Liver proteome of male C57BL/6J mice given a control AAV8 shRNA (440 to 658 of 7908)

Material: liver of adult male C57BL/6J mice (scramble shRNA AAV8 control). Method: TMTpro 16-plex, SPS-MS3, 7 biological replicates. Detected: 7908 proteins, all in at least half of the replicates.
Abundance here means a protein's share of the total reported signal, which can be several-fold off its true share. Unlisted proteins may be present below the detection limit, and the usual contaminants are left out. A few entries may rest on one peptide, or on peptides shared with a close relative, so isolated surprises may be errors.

| Rank | Gene | Accession | Name | Amount (ppm) |
| --- | --- | --- | --- | --- |
| 440 | Bpnt1 | Q9Z0S1 | 3'(2'),5'-bisphosphate nucleotidase 1 | 470 |
| 441 | Gdi1 | P50396 | Rab GDP dissociation inhibitor alpha | 470 |
| 442 | Pitrm1 | Q8K411 | Presequence protease, mitochondrial | 470 |
| 443 | Eif4g1 | E9PVC5 | Eukaryotic translation initiation factor 4 gamma 1 | 470 |
| 444 | Cs | Q9CZU6 | Citrate synthase, mitochondrial | 470 |
| 445 | Selenbp2 | A0A0R4J135 | Selenium-binding protein 2 | 470 |
| 446 | Phb2 | O35129 | Prohibitin-2 | 460 |
| 447 | Hspg2 | E9PZ16 | Basement membrane-specific heparan sulfate proteoglycan core protein | 460 |
| 448 | Lasp1 | Q61792 | LIM and SH3 domain protein 1 | 460 |
| 449 | Acox2 | Q9QXD1 | Peroxisomal acyl-coenzyme A oxidase 2 | 460 |
| 450 | Gpt | Q8QZR5 | Alanine aminotransferase 1 | 460 |
| 451 | Pabpc1 | P29341 | Polyadenylate-binding protein 1 | 460 |
| 452 | Ppib | P24369 | Peptidyl-prolyl cis-trans isomerase B | 460 |
| 453 | Fbl | P35550 | rRNA 2'-O-methyltransferase fibrillarin | 460 |
| 454 | Serpinc1 | P32261 | Antithrombin-III | 460 |
| 455 | Gclc | P97494 | Glutamate--cysteine ligase catalytic subunit | 460 |
| 456 | Cul3 | Q9JLV5 | Cullin-3 | 450 |
| 457 | Nme1 | P15532 | Nucleoside diphosphate kinase A | 450 |
| 458 | Cct6a | P80317 | T-complex protein 1 subunit zeta | 450 |
| 459 | Ddb1 | Q3U1J4 | DNA damage-binding protein 1 | 450 |
| 460 | Man2b1 | O09159 | Lysosomal alpha-mannosidase | 450 |
| 461 | Cpt2 | P52825 | Carnitine O-palmitoyltransferase 2, mitochondrial | 450 |
| 462 | Ascc3 | E9PZJ8 | Activating signal cointegrator 1 complex subunit 3 | 450 |
| 463 | Psmd3 | P14685 | 26S proteasome non-ATPase regulatory subunit 3 | 450 |
| 464 | Ecpas | Q6PDI5 | Proteasome adapter and scaffold protein ECM29 | 450 |
| 465 | Apeh | Q8R146 | Acylamino-acid-releasing enzyme | 450 |
| 466 | Gars1 | Q9CZD3 | Glycine--tRNA ligase | 450 |
| 467 | Srp72 | F8VQC1 | Signal recognition particle subunit SRP72 | 450 |
| 468 | Prrc2c | Q3TLH4 | Protein PRRC2C | 450 |
| 469 | Ugt1a1 | Q63886 | UDP-glucuronosyltransferase 1A1 | 440 |
| 470 | A1cf | Q5YD48 | APOBEC1 complementation factor | 440 |
| 471 | Fggy | A2AJL3 | FGGY carbohydrate kinase domain-containing protein | 440 |
| 472 | Mmut | P16332 | Methylmalonyl-CoA mutase, mitochondrial | 440 |
| 473 | Dpys | Q9EQF5 | Dihydropyrimidinase | 440 |
| 474 | Ndufa9 | Q9DC69 | NADH dehydrogenase [ubiquinone] 1 alpha subcomplex subunit 9, mitochondrial | 440 |
| 475 | Ap2a1 | P17426 | AP-2 complex subunit alpha-1 | 440 |
| 476 | Cyp2j5 | O54749 | Cytochrome P450 2J5 | 440 |
| 477 | Dbt | P53395 | Lipoamide acyltransferase component of branched-chain alpha-keto acid dehydrogenase complex, mitochondrial | 440 |
| 478 | Psmc2 | P46471 | 26S proteasome regulatory subunit 7 | 440 |
| 479 | Sar1b | Q9CQC9 | Small COPII coat GTPase SAR1B | 440 |
| 480 | Rpl28 | P41105 | Large ribosomal subunit protein eL28 | 440 |
| 481 | Hars1 | Q61035 | Histidine--tRNA ligase, cytoplasmic | 440 |
| 482 | Rigi | Q6Q899 | Antiviral innate immune response receptor RIG-I | 440 |
| 483 | Pdhb | Q9D051 | Pyruvate dehydrogenase E1 component subunit beta, mitochondrial | 440 |
| 484 | Aadac | Q99PG0 | Arylacetamide deacetylase | 440 |
| 485 | Esd | Q9R0P3 | S-formylglutathione hydrolase | 440 |
| 486 | Cgn | A0A5F8MPT6 | Cingulin | 440 |
| 487 | Slc25a12 | Q8BH59 | Electrogenic aspartate/glutamate antiporter SLC25A12, mitochondrial | 440 |
| 488 | Pfn1 | P62962 | Profilin-1 | 430 |
| 489 | Lman2 | Q9DBH5 | Vesicular integral-membrane protein VIP36 | 430 |
| 490 | Cyp2a4 | P15392 | Cytochrome P450 2A4 | 430 |
| 491 | Prodh | Q9WU79 | Proline dehydrogenase 1, mitochondrial | 430 |
| 492 | Pgk2 | P09041 | Phosphoglycerate kinase 2 | 430 |
| 493 | Hnrnpul2 | Q00PI9 | Heterogeneous nuclear ribonucleoprotein U-like protein 2 | 430 |
| 494 | Acads | Q07417 | Short-chain specific acyl-CoA dehydrogenase, mitochondrial | 430 |
| 495 | Hint1 | P70349 | Adenosine 5'-monophosphoramidase HINT1 | 430 |
| 496 | Sacm1l | Q9EP69 | Phosphatidylinositol-3-phosphatase SAC1 | 430 |
| 497 | Caprin1 | Q60865 | Caprin-1 | 430 |
| 498 | Ech1 | O35459 | Delta(3,5)-Delta(2,4)-dienoyl-CoA isomerase, mitochondrial | 430 |
| 499 | Xylb | Q3TNA1 | Xylulose kinase | 430 |
| 500 | Ugt2b34 | Q8K154 | UDP-glucuronosyltransferase | 430 |
| 501 | Gsto1 | O09131 | Glutathione S-transferase omega-1 | 430 |
| 502 | Tcp1 | P11983 | T-complex protein 1 subunit alpha | 430 |
| 503 | Syncrip | Q7TMK9 | Heterogeneous nuclear ribonucleoprotein Q | 430 |
| 504 | Cox5b | P19536 | Cytochrome c oxidase subunit 5B, mitochondrial | 430 |
| 505 | Iars2 | Q8BIJ6 | Isoleucine--tRNA ligase, mitochondrial | 430 |
| 506 | Snrnp70 | Q62376 | U1 small nuclear ribonucleoprotein 70 kDa | 430 |
| 507 | Ddx5 | Q61656 | Probable ATP-dependent RNA helicase DDX5 | 420 |
| 508 | Mccc2 | Q3ULD5 | Methylcrotonoyl-CoA carboxylase beta chain, mitochondrial | 420 |
| 509 | Mup20 | Q5FW60 | Major urinary protein 20 | 420 |
| 510 | Haao | Q78JT3 | 3-hydroxyanthranilate 3,4-dioxygenase | 420 |
| 511 | Gsta2 | P10648 | Glutathione S-transferase A2 | 420 |
| 512 | Rps17 | P63276 | Small ribosomal subunit protein eS17 | 420 |
| 513 | Lrrc59 | Q922Q8 | Leucine-rich repeat-containing protein 59 | 420 |
| 514 | Vdac2 | Q60930 | Non-selective voltage-gated ion channel VDAC2 | 420 |
| 515 | Suox | Q8R086 | Sulfite oxidase, mitochondrial | 420 |
| 516 | Acsl4 | Q9QUJ7 | Long-chain-fatty-acid--CoA ligase 4 | 420 |
| 517 | Phb1 | P67778 | Prohibitin 1 | 420 |
| 518 | Xpo1 | Q6P5F9 | Exportin-1 | 420 |
| 519 | Rpl17 | Q9CPR4 | Large ribosomal subunit protein uL22 | 420 |
| 520 | Ugt3a1 | Q3UP75 | UDP-glucuronosyltransferase 3A1 | 420 |
| 521 | Ap3d1 | O54774 | AP-3 complex subunit delta-1 | 420 |
| 522 | Smc1a | Q9CU62 | Structural maintenance of chromosomes protein 1A | 420 |
| 523 | Cfh | P06909 | Complement factor H | 420 |
| 524 | Gfm1 | Q8K0D5 | Elongation factor G, mitochondrial | 420 |
| 525 | Kyat3 | Q71RI9 | Kynurenine--oxoglutarate transaminase 3 | 420 |
| 526 | Erp44 | Q9D1Q6 | Endoplasmic reticulum resident protein 44 | 420 |
| 527 | Ctnnb1 | Q02248 | Catenin beta-1 | 420 |
| 528 | Cttn | Q60598 | Src substrate cortactin | 420 |
| 529 | Scpep1 | Q920A5 | Retinoid-inducible serine carboxypeptidase | 410 |
| 530 | Nop56 | Q9D6Z1 | Nucleolar protein 56 | 410 |
| 531 | Rpl7 | P14148 | Large ribosomal subunit protein uL30 | 410 |
| 532 | Fndc3a | Q8BX90 | Fibronectin type-III domain-containing protein 3A | 410 |
| 533 | Trap1 | Q9CQN1 | Heat shock protein 75 kDa, mitochondrial | 410 |
| 534 | Etfb | Q9DCW4 | Electron transfer flavoprotein subunit beta | 410 |
| 535 | Ugt2b36 | Q3UEP4 | UDP-glucuronosyltransferase | 410 |
| 536 | Rps11 | P62281 | Small ribosomal subunit protein uS17 | 410 |
| 537 | Rpl13a | P19253 | Large ribosomal subunit protein uL13 | 410 |
| 538 | Septin9 | Q80UG5 | Septin-9 | 410 |
| 539 | Cyp4a12a | Q91WL5 | Cytochrome P450 4A12A | 410 |
| 540 | Retsat | Q64FW2 | All-trans-retinol 13,14-reductase | 410 |
| 541 | Ndufs2 | Q91WD5 | NADH dehydrogenase [ubiquinone] iron-sulfur protein 2, mitochondrial | 410 |
| 542 | Akr1c13 | Q8VC28 | Aldo-keto reductase family 1 member C13 | 410 |
| 543 | Prpf8 | Q99PV0 | Pre-mRNA-processing-splicing factor 8 | 410 |
| 544 | Gc | P21614 | Vitamin D-binding protein | 410 |
| 545 | Sec14l4 | Q8R0F9 | SEC14-like protein 4 | 410 |
| 546 | Mgst1 | Q91VS7 | Microsomal glutathione S-transferase 1 | 410 |
| 547 | Pnp | P23492 | Purine nucleoside phosphorylase | 410 |
| 548 | Hnrnpd | Q60668 | Heterogeneous nuclear ribonucleoprotein D0 | 410 |
| 549 | Ttr | P07309 | Transthyretin | 410 |
| 550 | Slc25a1 | Q8JZU2 | Tricarboxylate transport protein, mitochondrial | 410 |
| 551 | Ak3 | Q9WTP7 | GTP:AMP phosphotransferase AK3, mitochondrial | 410 |
| 552 | Mettl7a1 | Q8C6B0 | Methyltransferase-like 7A1 | 410 |
| 553 | Crot | Q9DC50 | Peroxisomal carnitine O-octanoyltransferase | 410 |
| 554 | Actr3 | Q99JY9 | Actin-related protein 3 | 410 |
| 555 | Ctsd | P18242 | Cathepsin D | 410 |
| 556 | Pdia5 | Q921X9 | Protein disulfide-isomerase A5 | 400 |
| 557 | Pitpna | P53810 | Phosphatidylinositol transfer protein alpha isoform | 400 |
| 558 | Myh14 | Q6URW6 | Myosin-14 | 400 |
| 559 | Kng1 | O08677 | Kininogen-1 | 400 |
| 560 | Rab14 | Q91V41 | Ras-related protein Rab-14 | 400 |
| 561 | Wdr1 | O88342 | WD repeat-containing protein 1 | 400 |
| 562 | Cul1 | Q9WTX6 | Cullin-1 | 400 |
| 563 | Hmgcl | P38060 | Hydroxymethylglutaryl-CoA lyase, mitochondrial | 400 |
| 564 | Plaa | P27612 | Phospholipase A-2-activating protein | 400 |
| 565 | Abca6 | Q8K441 | ATP-binding cassette sub-family A member 6 | 400 |
| 566 | Nherf1 | P70441 | Na(+)/H(+) exchange regulatory cofactor NHE-RF1 | 400 |
| 567 | Dlat | Q8BMF4 | Dihydrolipoyllysine-residue acetyltransferase component of pyruvate dehydrogenase complex, mitochondrial | 400 |
| 568 | Tubb6 | Q922F4 | Tubulin beta-6 chain | 400 |
| 569 | Mars1 | Q68FL6 | Methionine--tRNA ligase, cytoplasmic | 400 |
| 570 | Lonp2 | Q9DBN5 | Lon protease homolog 2, peroxisomal | 400 |
| 571 | Apoe | P08226 | Apolipoprotein E | 400 |
| 572 | Cyp4f14 | Q9EP75 | Leukotriene-B4 omega-hydroxylase 3 | 400 |
| 573 | Golga4 | Q91VW5 | Golgin subfamily A member 4 | 390 |
| 574 | Eno2 | P17183 | Gamma-enolase | 390 |
| 575 | Itih2 | Q61703 | Inter-alpha-trypsin inhibitor heavy chain H2 | 390 |
| 576 | Col14a1 | B7ZNH7 | Collagen alpha-1(XIV) chain | 390 |
| 577 | Ddah1 | Q9CWS0 | N(G),N(G)-dimethylarginine dimethylaminohydrolase 1 | 390 |
| 578 | Ddx21 | Q9JIK5 | Nucleolar RNA helicase 2 | 390 |
| 579 | Pnpt1 | Q8K1R3 | Polyribonucleotide nucleotidyltransferase 1, mitochondrial | 390 |
| 580 | Cfl1 | P18760 | Cofilin-1 | 390 |
| 581 | Fech | P22315 | Ferrochelatase, mitochondrial | 390 |
| 582 | Farsb | Q9WUA2 | Phenylalanine--tRNA ligase beta subunit | 390 |
| 583 | Cfl2 | P45591 | Cofilin-2 | 390 |
| 584 | Sqor | Q9R112 | Sulfide:quinone oxidoreductase, mitochondrial | 390 |
| 585 | Ap2m1 | P84091 | AP-2 complex subunit mu | 390 |
| 586 | Sec24a | Q3U2P1 | Protein transport protein Sec24A | 390 |
| 587 | Rpn2 | Q9DBG6 | Dolichyl-diphosphooligosaccharide--protein glycosyltransferase subunit 2 | 390 |
| 588 | Clpx | Q9JHS4 | ATP-dependent clpX-like chaperone, mitochondrial | 390 |
| 589 | FAM120A | Q6A0A9 | Constitutive coactivator of PPAR-gamma-like protein 1 | 390 |
| 590 | Ctnnd1 | P30999 | Catenin delta-1 | 390 |
| 591 | Vapa | Q9WV55 | Vesicle-associated membrane protein-associated protein A | 390 |
| 592 | Uqcrc1 | Q9CZ13 | Cytochrome b-c1 complex subunit 1, mitochondrial | 390 |
| 593 | Cbs | Q91WT9 | Cystathionine beta-synthase | 390 |
| 594 | Dnm2 | P39054 | Dynamin-2 | 380 |
| 595 | Mov10 | P23249 | Putative helicase MOV-10 | 380 |
| 596 | Sec63 | Q8VHE0 | Translocation protein SEC63 homolog | 380 |
| 597 | Hspa1b | P17879 | Heat shock 70 kDa protein 1B | 380 |
| 598 | Psmc1 | P62192 | 26S proteasome regulatory subunit 4 | 380 |
| 599 | Numa1 | E9Q7G0 | Nuclear mitotic apparatus protein 1 | 380 |
| 600 | Acad10 | Q8K370 | Acyl-CoA dehydrogenase family member 10 | 380 |
| 601 | Serbp1 | Q9CY58 | SERPINE1 mRNA-binding protein 1 | 380 |
| 602 | Sdhb | Q9CQA3 | Succinate dehydrogenase [ubiquinone] iron-sulfur subunit, mitochondrial | 380 |
| 603 | Afg3l2 | Q8JZQ2 | Mitochondrial inner membrane m-AAA protease component AFG3L2 | 380 |
| 604 | Ppa2 | Q91VM9 | Inorganic pyrophosphatase 2, mitochondrial | 380 |
| 605 | Epb41 | P48193 | Protein 4.1 | 380 |
| 606 | Prep | Q9QUR6 | Prolyl endopeptidase | 380 |
| 607 | Hadh | Q61425 | Hydroxyacyl-coenzyme A dehydrogenase, mitochondrial | 380 |
| 608 | Qars1 | Q8BML9 | Glutamine--tRNA ligase | 380 |
| 609 | Oat | P29758 | Ornithine aminotransferase, mitochondrial | 380 |
| 610 | Dpp3 | Q99KK7 | Dipeptidyl peptidase 3 | 380 |
| 611 | Pccb | Q99MN9 | Propionyl-CoA carboxylase beta chain, mitochondrial | 380 |
| 612 | Rps6 | P62754 | Small ribosomal subunit protein eS6 | 380 |
| 613 | Tpmt | O55060 | Thiopurine S-methyltransferase | 380 |
| 614 | Psmc3 | O88685 | 26S proteasome regulatory subunit 6A | 380 |
| 615 | Npm1 | Q61937 | Nucleophosmin | 380 |
| 616 | Kyat1 | Q8BTY1 | Kynurenine--oxoglutarate transaminase 1 | 380 |
| 617 | Akr1d1 | Q8VCX1 | Aldo-keto reductase family 1 member D1 | 370 |
| 618 | Jup | Q02257 | Junction plakoglobin | 370 |
| 619 | Hnrnpa2b1 | O88569 | Heterogeneous nuclear ribonucleoproteins A2/B1 | 370 |
| 620 | Aspdh | Q9DCQ2 | Aspartate dehydrogenase domain-containing protein | 370 |
| 621 | Etf1 | Q8BWY3 | Eukaryotic peptide chain release factor subunit 1 | 370 |
| 622 | Dstn | Q9R0P5 | Destrin | 370 |
| 623 | Enpep | P16406 | Glutamyl aminopeptidase | 370 |
| 624 | Sec16a | E9QAT4 | Protein transport protein Sec16A | 370 |
| 625 | Dhx9 | E9QNN1 | ATP-dependent RNA helicase A | 370 |
| 626 | Sec23a | Q01405 | Protein transport protein Sec23A | 370 |
| 627 | Usp10 | P52479 | Ubiquitin carboxyl-terminal hydrolase 10 | 370 |
| 628 | Usp5 | P56399 | Ubiquitin carboxyl-terminal hydrolase 5 | 370 |
| 629 | Stbd1 | Q8C7E7 | Starch-binding domain-containing protein 1 | 370 |
| 630 | Iigp1 | Q9QZ85 | Interferon-inducible GTPase 1 | 370 |
| 631 | Clybl | Q8R4N0 | Citramalyl-CoA lyase, mitochondrial | 370 |
| 632 | Hpgd | Q8VCC1 | 15-hydroxyprostaglandin dehydrogenase [NAD(+)] | 370 |
| 633 | Rpl24 | Q8BP67 | Large ribosomal subunit protein eL24 | 370 |
| 634 | Gpx4 | O70325 | Phospholipid hydroperoxide glutathione peroxidase GPX4 | 370 |
| 635 | Gbe1 | Q9D6Y9 | 1,4-alpha-glucan-branching enzyme | 370 |
| 636 | Eif4g2 | G3XA17 | Eukaryotic translation initiation factor 4 gamma 2 | 370 |
| 637 | Eefsec | Q9JHW4 | Selenocysteine-specific elongation factor | 370 |
| 638 | Myo1c | Q9WTI7 | Unconventional myosin-Ic | 360 |
| 639 | Naa15 | G3X8Y3 | N-alpha-acetyltransferase 15, NatA auxiliary subunit | 360 |
| 640 | Ckap5 | A2AGT5 | Cytoskeleton-associated protein 5 | 360 |
| 641 | Cyp2c70 | Q91W64 | Cytochrome P450 2C70 | 360 |
| 642 | Baat | Q91X34 | Bile acid-CoA:amino acid N-acyltransferase | 360 |
| 643 | Rab8a | P55258 | Ras-related protein Rab-8A | 360 |
| 644 | Cmbl | Q8R1G2 | Carboxymethylenebutenolidase homolog | 360 |
| 645 | Prdx4 | O08807 | Peroxiredoxin-4 | 360 |
| 646 | Atp5pd | Q9DCX2 | ATP synthase peripheral stalk subunit d, mitochondrial | 360 |
| 647 | Cul4b | A2A432 | Cullin-4B | 360 |
| 648 | Gpt2 | Q8BGT5 | Alanine aminotransferase 2 | 360 |
| 649 | Mlec | Q6ZQI3 | Malectin | 360 |
| 650 | Eif4b | Q8BGD9 | Eukaryotic translation initiation factor 4B | 360 |
| 651 | Grpel1 | Q99LP6 | GrpE protein homolog 1, mitochondrial | 360 |
| 652 | Psma1 | Q9R1P4 | Proteasome subunit alpha type-1 | 360 |
| 653 | Cbr1 | P48758 | Carbonyl reductase [NADPH] 1 | 360 |
| 654 | Tmem214 | Q8BM55 | Transmembrane protein 214 | 360 |
| 655 | Actn1 | Q7TPR4 | Alpha-actinin-1 | 360 |
| 656 | Pabpc4 | Q6PHQ9 | Polyadenylate-binding protein | 360 |
| 657 | Plxnb2 | B2RXS4 | Plexin-B2 | 360 |
| 658 | Dhdh | Q9DBB8 | Trans-1,2-dihydrobenzene-1,2-diol dehydrogenase | 360 |